Exodeoxyribonuclease III (xthA) in Pseudomonas aeruginosa [Q9I0T9]

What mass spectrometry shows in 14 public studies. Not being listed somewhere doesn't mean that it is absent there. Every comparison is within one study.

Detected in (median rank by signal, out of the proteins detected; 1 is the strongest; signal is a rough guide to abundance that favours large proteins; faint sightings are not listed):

* cultured cells | no. 810 of 2900 (12 studies, middle half 640 to 920)
* cultured cells (Pseudomonas aeruginosa with Pseudomonas phage phiKZ) | no. 1300 of 3000 (2 studies, 790 to 1700)
* cultured cells (Pseudomonas aeruginosa with Pseudomonas phage WCHPA-P1) | no. 1600 of 3400 (1 study)
* intracellular in epithelial cells (Pseudomonas aeruginosa with Homo sapiens) | no. 1900 of 4200 (1 study)